# DIP2B, DMAP_binding domain-containing protein in Gallus gallus

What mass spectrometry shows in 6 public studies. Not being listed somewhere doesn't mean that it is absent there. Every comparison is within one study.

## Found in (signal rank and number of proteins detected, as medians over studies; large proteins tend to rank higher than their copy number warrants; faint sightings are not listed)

brain  #1200 of 6300 (1 study)
bursa of Fabricius (Gallus gallus with Reticuloendotheliosis virus)  #1600 of 5600 (1 study)
DT40 cells  #1900 of 6100 (1 study)
liver  #2900 of 5300 (1 study)
chondrogenic micromass culture  #3400 of 5900 (1 study)
midbrain  #3400 of 5800 (1 study)

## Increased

chondrogenic micromass cultures from chicken embryonic limb bud chondroprogenitor cells; day 15 vs day 1 of chondrogenic culture: 1.7× (n=3)
chondrogenic micromass cultures from chicken embryonic limb bud chondroprogenitor cells; day 6 vs day 1 of chondrogenic culture: 1.6× (n=3)